## Phosphatidyl synthase (SRG1) in Candida albicans

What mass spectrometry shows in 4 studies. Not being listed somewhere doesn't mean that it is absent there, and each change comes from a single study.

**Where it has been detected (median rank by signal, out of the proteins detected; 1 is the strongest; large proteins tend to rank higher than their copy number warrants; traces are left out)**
- cultured cells  rank 580 of 3800 (2 studies, 220 to 930)
- bone marrow-derived macrophages (Mus musculus with Candida albicans)  rank 1000 of 9300 (1 study)

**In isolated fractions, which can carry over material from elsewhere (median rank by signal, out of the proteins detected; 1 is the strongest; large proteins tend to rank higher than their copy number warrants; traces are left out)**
- cultured cells, mitochondria  rank 150 of 2000 (1 study)

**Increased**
- gid5 deletion vs wild type [Candida albicans cells]: 1.6-fold (n=3)

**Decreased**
- Spider medium vs YNB minimal medium [Candida albicans SC5314 cells]: 1.7-fold (n=4)